== Protein abundance in human Jurkat T cells across a PD-1 and T-cell receptor stimulation time course (1 to 208 of 4374) ==

Jurkat is a human T-cell leukaemia line widely used to study T-cell receptor signalling. Here the cells were examined over a time course of T-cell receptor stimulation, with or without engagement of the inhibitory checkpoint receptor PD-1, and whole-cell lysates were measured by label-free proteomics. Contrary to the usual account, the study found that PD-1 does not rely solely on the phosphatase SHP2 (PTPN11) but uses a range of effectors, altering the kinetics of T-cell receptor signalling rather than simply blocking it. This page ranks proteins by abundance with all conditions pooled, so it describes the general composition of the cell line rather than any single treatment.

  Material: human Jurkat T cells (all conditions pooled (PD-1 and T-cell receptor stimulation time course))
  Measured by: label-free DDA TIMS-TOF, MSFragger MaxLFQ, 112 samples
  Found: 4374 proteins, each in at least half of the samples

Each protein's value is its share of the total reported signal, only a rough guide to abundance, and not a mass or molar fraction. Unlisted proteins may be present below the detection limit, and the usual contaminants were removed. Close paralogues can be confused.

  ACTB	14000 ppm
  TMSB4X	8900 ppm
  HSPA8	8300 ppm
  GAPDH	7300 ppm
  H2AC18	7200 ppm
  TUBA1C	6400 ppm
  HSP90AA1	6400 ppm
  H2BC26	5600 ppm
  H3C1	4900 ppm
  HSP90AB1	4800 ppm
  HNRNPA2B1	4600 ppm
  HNRNPA1	4400 ppm
  PPIA	4400 ppm
  TUBB	4400 ppm
  YWHAE	4300 ppm
  H4C1	4100 ppm
  EEF2	3600 ppm
  CCT5	3500 ppm
  SRSF2	3500 ppm
  NPM1	3300 ppm
  LDHB	3300 ppm
  GSTP1	3100 ppm
  PGK1	3100 ppm
  ENO1	3100 ppm
  H2BC12	2900 ppm
  PRDX1	2800 ppm
  EEF1A1	2800 ppm
  LCP1	2700 ppm
  ARHGDIB	2600 ppm
  ALDOA	2600 ppm
  NME2	2600 ppm
  PKM	2500 ppm
  RPSA	2400 ppm
  LDHA	2400 ppm
  TMSB10	2300 ppm
  HSPE1	2300 ppm
  CALR	2200 ppm
  PFN1	2100 ppm
  HSPD1	2100 ppm
  NACA	2100 ppm
  EIF4A1	2100 ppm
  MIF	2000 ppm
  SET	2000 ppm
  CALM1	1900 ppm
  PGAM1	1900 ppm
  CFL1	1900 ppm
  RPL4	1900 ppm
  PEBP1	1800 ppm
  H2AC21	1800 ppm
  CORO1A	1800 ppm
  ADA	1800 ppm
  HNRNPH1	1800 ppm
  ATP5F1B	1800 ppm
  STIP1	1700 ppm
  RPL5	1700 ppm
  MDH2	1700 ppm
  PTGES3	1700 ppm
  ABRACL	1700 ppm
  STMN1	1700 ppm
  HSPA5	1700 ppm
  RPS12	1700 ppm
  NCL	1600 ppm
  CCT2	1600 ppm
  HNRNPL	1600 ppm
  RPL32	1600 ppm
  RAB11B	1600 ppm
  TPT1	1600 ppm
  C1QBP	1600 ppm
  HMGB1	1600 ppm
  RAN	1600 ppm
  RPLP2	1600 ppm
  SNRPF	1600 ppm
  TKT	1600 ppm
  HNRNPA3	1500 ppm
  CCT3	1500 ppm
  YWHAQ	1500 ppm
  ACTG1	1500 ppm
  MSN	1500 ppm
  NAP1L1	1400 ppm
  EEF1B2	1400 ppm
  CCT6A	1400 ppm
  RPS27A	1400 ppm
  DBI	1400 ppm
  ARHGDIA	1400 ppm
  TPM4	1400 ppm
  FABP5	1400 ppm
  GPI	1300 ppm
  RBBP4	1300 ppm
  CCT4	1300 ppm
  RPLP0	1300 ppm
  EIF1	1300 ppm
  CCT8	1300 ppm
  RPS18	1300 ppm
  HNRNPF	1300 ppm
  HSPA9	1300 ppm
  U2AF1	1300 ppm
  RPS8	1300 ppm
  XRCC6	1200 ppm
  RPS3A	1200 ppm
  YWHAZ	1200 ppm
  SNRPD1	1200 ppm
  RBBP7	1200 ppm
  MYH9	1200 ppm
  IDH2	1200 ppm
  RPL19	1200 ppm
  RPL3	1200 ppm
  PTMA	1200 ppm
  MYL6	1200 ppm
  PDCD5	1200 ppm
  RPL15	1200 ppm
  SFPQ	1200 ppm
  RPL36	1200 ppm
  SRSF3	1200 ppm
  PA2G4	1200 ppm
  PCNX4	1200 ppm, found in 111 of 112
  HNRNPU	1200 ppm
  LMNB1	1200 ppm
  SNRPB	1100 ppm
  ANXA6	1100 ppm
  HINT1	1100 ppm
  NONO	1100 ppm
  TAGLN2	1100 ppm
  SRSF1	1100 ppm
  DDX39B	1100 ppm
  EEF1G	1100 ppm
  PABPC1	1100 ppm
  RPL17	1100 ppm
  PARK7	1100 ppm
  RPL18	1100 ppm
  SNRPD2	1100 ppm
  RPL21	1100 ppm
  YWHAH	1100 ppm
  CAND1	1100 ppm
  EIF3C	1100 ppm
  RPL6	1100 ppm
  GNB1	1100 ppm
  GDI2	1100 ppm
  DDX5	1100 ppm
  CACYBP	1100 ppm
  SF3B1	1100 ppm
  PTBP1	1000 ppm
  HNRNPM	1000 ppm
  XRCC5	1000 ppm
  CCT7	1000 ppm
  ANP32A	1000 ppm
  YWHAG	1000 ppm
  PNP	1000 ppm
  PCNA	1000 ppm
  PAICS	1000 ppm
  HNRNPD	1000 ppm
  ELAVL1	1000 ppm
  RPS21	1000 ppm
  VIM	990 ppm
  TCP1	990 ppm
  EIF5A	990 ppm
  ATP5F1A	990 ppm
  RPS4X	990 ppm
  RPS19	980 ppm
  YBX1	970 ppm
  DHX9	960 ppm
  PDIA3	960 ppm
  MTPN	960 ppm
  RPS27	960 ppm
  RPS5	960 ppm
  H3-7	950 ppm
  EMG1	940 ppm
  RPL8	940 ppm
  RPL28	940 ppm
  VCP	930 ppm
  RPL27	930 ppm
  PRPF19	910 ppm
  NASP	900 ppm
  CLIC1	890 ppm
  MCM6	890 ppm
  MATR3	890 ppm
  TPM3	890 ppm
  PCBP1	880 ppm
  TPI1	880 ppm
  RPL23	880 ppm
  RPL7	870 ppm
  G3BP1	860 ppm
  HSP90B1	860 ppm
  AHCY	860 ppm
  RACK1	850 ppm
  RPS17	850 ppm
  MYL12B	840 ppm
  PRDX6	840 ppm
  ST13	840 ppm
  ARPC4	840 ppm
  VDAC1	840 ppm
  HMGB2	840 ppm
  PFKP	830 ppm
  RPL7A	830 ppm
  RPS2	830 ppm
  P4HB	820 ppm
  SUMO2	820 ppm
  FKBP4	820 ppm
  MTHFD1	820 ppm
  RANBP1	820 ppm
  GPN2	820 ppm, found in 106 of 112
  H2BC20P	810 ppm
  SF3A1	810 ppm
  PRDX3	800 ppm
  SF3A3	800 ppm
  RPS13	790 ppm
  RPL10	790 ppm
  SLC25A5	780 ppm
  YWHAB	780 ppm

The most abundant proteins are typical of a proliferating cell: cytoplasmic actin, thymosin beta-4, chaperones such as HSPA8 and HSP90, core histones, glycolytic enzymes and hnRNPs. Leukocyte-restricted cytoskeletal and signalling proteins such as plastin-2 (LCP1) and Rho GDP-dissociation inhibitor 2 (ARHGDIB) also rank high, consistent with the T-cell origin of the line.